Pcbd1 – Pterin-4-alpha-carbinolamine dehydratase in Mus musculus [P61458]

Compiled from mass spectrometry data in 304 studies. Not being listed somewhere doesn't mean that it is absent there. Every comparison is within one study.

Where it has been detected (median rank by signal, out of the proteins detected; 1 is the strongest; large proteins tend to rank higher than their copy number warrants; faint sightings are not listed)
- pancreas | no. 230 of 4800 (4 studies, 170 to 980)
- pancreatic epithelial cells | no. 300 of 5400 (1 study)
- pancreatic cancer cells | no. 340 of 7100 (1 study)
- kidney tubules | no. 390 of 6100 (2 studies, 390 to 400)
- large intestine | no. 450 of 7300 (1 study)
- pancreatic islets | no. 420 of 5500 (7 studies, 96 to 710)
- kidney | no. 400 of 4800 (28 studies, middle half 270 to 650)
- liver | no. 390 of 4500 (93 studies, middle half 160 to 670)
- Paneth cells (Mus musculus with Salmonella enterica) | no. 490 of 4600 (1 study)
- Paneth cells | no. 510 of 4600 (1 study)
- intestine | no. 600 of 6000 (4 studies, 310 to 1700)
- glomerulus | no. 610 of 5100 (4 studies, 410 to 1100)
- renal proximal tubule cells | no. 440 of 2000 (1 study)
- hepatocytes | no. 710 of 5300 (4 studies, 250 to 2700)
- morula | no. 650 of 4300 (2 studies, 630 to 680)
- late 1-cell embryo | no. 730 of 5200 (2 studies, 510 to 940)
- stomach | no. 880 of 7700 (3 studies, 720 to 980)
- late 2-cell embryo | no. 740 of 5200 (2 studies, 460 to 1000)
- Hepa 1-6 cells | no. 830 of 6100 (2 studies, 240 to 1400)
- MII oocytes | no. 760 of 5200 (3 studies, 640 to 1100)
- kidney cortex | no. 450 of 1700 (1 study)
- intestinal organoids | no. 760 of 4600 (3 studies, 520 to 1600)
- pancreatic beta cells | no. 590 of 2700 (2 studies, 160 to 1000)
- jejunum | no. 850 of 5400 (3 studies, 440 to 1400)
- 4-cell embryo | no. 700 of 3600 (2 studies, 490 to 920)
- reprogrammed hepatocytes | no. 760 of 3800 (1 study)
- urine | no. 450 of 1300 (2 studies, 220 to 680)
- AML12 cells | no. 800 of 4100 (3 studies, 490 to 1000)
- mast cells | no. 1100 of 6600 (1 study)
- lung adenocarcinoma cells | no. 1100 of 5500 (1 study)
- podocytes | no. 1300 of 7400 (1 study)
- oocytes and preimplantation embryos | no. 800 of 2600 (1 study)
- colon secretory progenitor cells | no. 530 of 1100 (1 study)
- small intestine | no. 1300 of 6000 (2 studies, 590 to 2000)
- primary hepatocytes | no. 1200 of 4900 (2 studies, 200 to 2200)
- lens fiber cells | no. 820 of 2300 (1 study)
- hypothalamus | no. 1100 of 3900 (7 studies, 670 to 2300)
- NSC-34 cells | no. 1400 of 6300 (1 study)
- type II pneumocytes | no. 710 of 1600 (1 study)
- spinal cord | no. 1400 of 5400 (2 studies, 1100 to 1700)
- oocytes | no. 860 of 2000 (5 studies, 230 to 1400)
- 8-cell embryo | no. 930 of 2400 (3 studies, 620 to 1200)
- muscle | no. 1100 of 3500 (1 study)
- intestinal crypts | no. 1200 of 4100 (1 study)
- colon crypt stem cells | no. 790 of 1600 (1 study)
- gonadal adipose tissue | no. 1700 of 6400 (1 study)
- epididymal white adipose tissue | no. 1600 of 5500 (4 studies, 950 to 2500)
- Neuro-2a cells | no. 1300 of 3500 (3 studies, 1000 to 1300)
- colon absorptive progenitor cells | no. 870 of 1600 (1 study)
- intestinal epithelial cells | no. 1800 of 7300 (1 study)
- sciatic nerve | no. 1700 of 6400 (5 studies, 1400 to 2100)
- kidney (Mus musculus with Mouse kidney parvovirus) | no. 1000 of 2100 (1 study)
- small intestine epithelium | no. 1500 of 4200 (2 studies, 1200 to 1800)
- prostate | no. 1300 of 3100 (2 studies, 1100 to 1400)
- embryo | no. 1700 of 5400 (2 studies, 780 to 2600)
- colon enterocytes | no. 890 of 1500 (1 study)
- 1-cell embryo | no. 1100 of 2500 (1 study)
- cecum | no. 1500 of 4200 (1 study)
- 2-cell embryo | no. 1000 of 1800 (2 studies, 920 to 1100)
- colon | no. 1500 of 3900 (9 studies, middle half 1000 to 1600)
- retina | no. 1700 of 4500 (10 studies, middle half 1300 to 1900)
- full-grown oocytes | no. 1200 of 2200 (1 study)
- dorsal root ganglion | no. 2400 of 8800 (2 studies)
- neuroblastoma tumor | no. 2400 of 8200 (2 studies, 2200 to 2600)
- ventral tegmental area | no. 1500 of 3200 (1 study)
- cerebrospinal fluid | no. 1200 of 1800 (1 study)
- blastocyst | no. 1800 of 4400 (3 studies, 1600 to 2600)
- gonadal white adipocytes | no. 2400 of 7600 (1 study)
- distal colon | no. 2200 of 6000 (1 study)
- colon (Mus musculus with Citrobacter rodentium) | no. 1900 of 4700 (1 study)
- sperm | no. 1900 of 4600 (2 studies, 1900 to 2000)
- proximal colon | no. 2200 of 5900 (1 study)
- striatum | no. 2300 of 6100 (4 studies, 1500 to 3100)
- subcutaneous white adipose tissue | no. 2400 of 6100 (3 studies, 2300 to 2400)
- small cell lung cancer cells | no. 2300 of 5700 (1 study)
- peripheral nerve | no. 1700 of 2900 (1 study)
- gastric epithelial cells | no. 2100 of 4400 (1 study)
- visceral adipose tissue | no. 2500 of 6300 (2 studies, 340 to 4700)
- lung | no. 2600 of 6800 (10 studies, middle half 2300 to 3200)
- ovary | no. 2600 of 6900 (2 studies, 1400 to 3900)
- CGR8 cells | no. 2500 of 6000 (1 study)
- peritoneal mast cells | no. 2200 of 4700 (1 study)
- neural retina | no. 2600 of 6200 (2 studies, 1800 to 3400)
- ileum | no. 2600 of 6100 (1 study)
- hepatoma cells | no. 3100 of 8600 (1 study)
- subcutaneous adipose tissue | no. 2600 of 6200 (2 studies, 510 to 4800)
- cerebral cortex | no. 2800 of 6900 (4 studies, 1700 to 3400)
- hippocampus | no. 2800 of 6600 (12 studies, middle half 2100 to 3000)
- brain | no. 2700 of 6000 (22 studies, middle half 2100 to 3400)
- glomeruli | no. 3700 of 9700 (1 study)
- cerebellum | no. 3100 of 6600 (3 studies, 2700 to 3500)
- MIN6 cells | no. 2900 of 5600 (2 studies, 510 to 5300)
- astrocytes | no. 3100 of 6200 (1 study)
- calvaria | no. 2700 of 4600 (1 study)
- heart | no. 2800 of 4700 (7 studies, 1500 to 3800)
- cortex | no. 3100 of 5400 (2 studies, 2900 to 3400)
- quadriceps muscle | no. 2800 of 4000 (1 study)
- skeletal muscle | no. 3800 of 7500 (2 studies, 2000 to 5600)
- lung tumor | no. 3100 of 5000 (2 studies, 2500 to 3800)
- cortical astrocytes | no. 3600 of 6500 (1 study)
- thalamus | no. 4300 of 8800 (1 study)
- cardiac outflow tract | no. 3600 of 6200 (1 study)
- posterior presomitic mesoderm | no. 3900 of 7400 (1 study)
- nucleus accumbens | no. 3500 of 5400 (1 study)
- spleen | no. 4400 of 8500 (4 studies, 3300 to 6200)
- iKras PDAC cells | no. 3500 of 5100 (1 study)
- kidney glomerulus | no. 4800 of 8800 (1 study)
- anterior presomitic mesoderm | no. 4400 of 7500 (1 study)
- forebrain | no. 4600 of 7600 (1 study)
- head | no. 4000 of 5800 (1 study)
- somites | no. 4600 of 7500 (1 study)
- diaphragm | no. 4300 of 6100 (1 study)
- colon epithelial cells | no. 4800 of 7300 (2 studies, 4500 to 5000)
- testis | no. 6100 of 9600 (2 studies, 4900 to 7300)

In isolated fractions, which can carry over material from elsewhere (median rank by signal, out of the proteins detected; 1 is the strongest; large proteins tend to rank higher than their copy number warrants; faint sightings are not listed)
- kidney, nuclear extract | no. 120 of 7200 (1 study)
- primary hepatocytes, culture medium | no. 110 of 2900 (1 study)
- liver, nuclear extract | no. 250 of 6500 (1 study)
- liver, membranes | no. 230 of 3500 (1 study)
- MIN6 cells, culture medium | no. 140 of 1100 (1 study)
- liver, cytoplasm | no. 510 of 6600 (1 study)
- Matrigel, extracellular matrix | no. 140 of 460 (1 study)
- hepatocytes, culture medium | no. 310 of 1400 (1 study)
- bone marrow neutrophils, neutrophil extracellular traps (Mus musculus with SFTS virus) | no. 550 of 4200 (1 study)
- pancreatic cancer cells, culture medium | no. 460 of 2800 (1 study)
- gonadal white adipocytes, culture medium | no. 960 of 6900 (1 study)
- liver, post-nuclear supernatant | no. 730 of 3800 (1 study)
- hippocampus, cytosol | no. 1100 of 7800 (1 study)
- cerebral cortex, cytosol | no. 1200 of 8200 (1 study)
- liver, mitochondria | no. 690 of 2700 (1 study)
- liver, nucleus | no. 730 of 2800 (1 study)
- iKras PDAC cells, OOPS organic phase | no. 820 of 2800 (1 study)
- cerebral cortex, synaptosomes | no. 2000 of 8100 (1 study)
- hippocampus, synaptosomes | no. 2200 of 8100 (1 study)

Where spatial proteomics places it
- cytoplasm | liver

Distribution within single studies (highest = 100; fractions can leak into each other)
- liver 100, kidney 88, brain 18
- kidney 100
- late 2-cell embryo 100, 4-cell embryo 97, late 1-cell embryo 90, morula 87, down to blastocyst 29
- liver 100, kidney 63, brain 10
- kidney 100, liver 47, large intestine 11, stomach 5, down to spleen 1
- sciatic nerve 100, dorsal spinal cord 88, dorsal root ganglion 50
- fractions of neural stem cells: cytosol 100, whole 43
- striatum 100, tectum 85, septum 44, hippocampus 32, down to cerebellum 24

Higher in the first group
- trametinib plus nintedanib (3 days) vs untreated [secreted proteins in concentrated culture supernatant of mouse 9091 pancreatic cancer cells]: 2× (n=3)
- trametinib plus nintedanib (7 days) vs untreated [secreted proteins in concentrated culture supernatant of mouse 9091 pancreatic cancer cells]: 1.8× (n=3)
- TLR9 ligand added vs none, in wild-type B cells stimulated with anti-IgM and anti-CD40 [splenic CD23+ B cells from mice, purified and stimulated in vitro]: 6.8× (n=4)
- TLR9 ligand added vs none, in Rock1 knockout B cells stimulated with anti-IgM and anti-CD40 [splenic CD23+ B cells from mice, purified and stimulated in vitro]: 5.5× (n=4)
- mTOR inhibitor (5 days) vs normal E4.5 [single pre-implantation mouse embryos]: 3.3× (n=4)
- 5 days after Trypanosoma brucei brucei infection vs before infection, in haptoglobin-knockout mice [blood plasma of haptoglobin-knockout mice]: quantified only in Hp-/-, infected (n=4)
- 72 h of epiblast-like cell induction vs untreated [mouse embryonic stem cells (E14TG2a) differentiated towards epiblast-like cells]: 2× (n=4)
- 120 h vs 0 h [mouse embryonic stem cell-derived gastruloids]: 2.5× (n=3)
- differentiated enterocyte-like state (Wnt inhibition with IWP-2) vs crypt-like state (Wnt stimulation with CHIR99021) [mini-gut organoids grown from mouse Lgr5+ intestinal stem cells in Matrigel]: 1.7× (n=3)
- differentiated (Wnt inhibition, IWP-2) vs crypt-like (Wnt stimulation, CHIR99021) [mini-gut organoids grown in Matrigel from mouse Lgr5+ intestinal stem cells]: 1.7× (n=3)
- 4 weeks vs 1 week of age [kidney of C57BL/6J mice]: 2.1× (n=10)
- HCC recurrence vs no recurrence [distant normal liver tissue of mice with hepatocellular carcinoma]: 2× (n=7)
- IgE and IL-4 vs untreated [cultured primary mouse mast cells]: 1.8× (n=4)
- IL-4 and IL-33 vs untreated [cultured primary mouse mast cells]: 2.2× (n=4)
- IgE, IL-4 and IL-33 vs untreated [cultured primary mouse mast cells]: 2.6× (n=4)
- tirapazamine-resistant subline (kept in 5 µM tirapazamine) vs parental line [mouse MH22a hepatoma cells]: 1.4× (n=3)
- 14-week-old vs 4-week-old females [sciatic nerve of C57BL/6J mice]: 1.7× (n=3)

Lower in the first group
- blastocyst vs full-grown oocyte [blastocysts from C57BL/6J female x PWK/PhJ male mice, cultured in vitro from 8-cell embryos vs full-grown oocytes of C57BL/6J female mice]: 4.7× (n=2)
- FOXO inhibitor vs none, both under mTOR inhibitor for 5 days [single pre-implantation mouse embryos]: 3.8× (n=4)
- CPT1 inhibitor vs none, both under mTOR inhibitor for 5 days [single pre-implantation mouse embryos]: 2.9× (n=4)
- FOXO inhibitor vs none, both with L-carnitine under mTOR inhibitor for 5 days [single pre-implantation mouse embryos]: 4.6× (n=5)
- Compound 27 Elovl1 inhibitor (5 days) vs vehicle [cytoplasmic fraction of bone marrow cells from INR leukemic mice co-cultured with bone marrow endothelial cells]: 1.9× (n=3)
- wild-type C. rodentium-attached cells (6 dpi) vs uninfected [EpCAM+ colonic epithelial cells sorted from distal colon of C57BL/6 mice]: 2.1× (n=3)
- CRM12 C. rodentium-attached cells (6 dpi) vs uninfected [EpCAM+ colonic epithelial cells sorted from distal colon of C57BL/6 mice]: 2.2× (n=3)
- C. rodentium-attached vs non-attached cells, CRM12 infection at 6 dpi [EpCAM+ colonic epithelial cells sorted from distal colon of C57BL/6 mice]: 1.4× (n=3)
- ZNG1 mutant vs wild type, both with Beng50 [cultured mouse cells with mutant ZNG1 vs cultured mouse cells with wild-type ZNG1]: quantified only in WT Beng50 (n=4)
- treated vs untreated [distal colon of mice]: 1.9× (n=8)
- 8 weeks high-fat diet vs 8 weeks regular chow [epididymal visceral white adipose tissue of mice]: 3.6× (n=5)
- 4 weeks high-fat diet then 4 weeks chow vs 8 weeks regular chow [epididymal visceral white adipose tissue of mice]: 5.5× (n=5)
- medium from Atg7 knockout adipocytes vs medium from wild type adipocytes, both on high-fat diet [medium conditioned for 24 h by gonadal white adipose tissue adipocytes from high-fat-diet-fed mice]: 2.6× (n=4)
- wild-type Citrobacter rodentium infection vs uninfected [intestinal epithelial cells isolated from the colon of mice]: 1.8× (n=2)
- unilateral ureteral obstruction vs sham operation [kidney of adult mice]: 3.7× (n=5)
- CDAHFD vs regular chow [liver of mice]: 1.6× (n=6)

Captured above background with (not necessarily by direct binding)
- TMEM192-3xHA anti-HA LysoIP vs untagged background, cells without human APOE [anti-HA lysosome immunoprecipitates from mouse Neuro-2a neuroblastoma cells]: 22× (n=3)

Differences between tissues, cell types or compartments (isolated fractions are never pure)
- secretory progenitors and deep crypt secretory cells vs stem cells [Mus musculus]: 1.6× higher (n=3)
- dorsal spinal cord vs dorsal root ganglia [Mus musculus]: 1.8× higher (n=6)
- kidney vs brain [Mus musculus]: 4.9× higher (n=2)
- kidney vs brain [Mus musculus]: 6.4× higher (n=2)
- kidney vs liver, ZT4 [Mus musculus nuclear extract]: 1.7× higher (n=3)
- kidney vs liver, ZT7 [Mus musculus nuclear extract]: 1.8× higher (n=3)
- liver vs brain [Mus musculus]: 5.6× higher (n=2)
- liver vs brain [Mus musculus]: 10× higher (n=2)
- lung vs kidney [Mus musculus]: quantified only in kidney (n=3)
- lung vs liver, ZT7 [Mus musculus nuclear extract]: 12× lower (n=3)
- lung vs liver, ZT10 [Mus musculus nuclear extract]: 24× lower (n=3)
- nucleus vs cytosol [mouse neural stem cells]: quantified only in cytosol (n=4)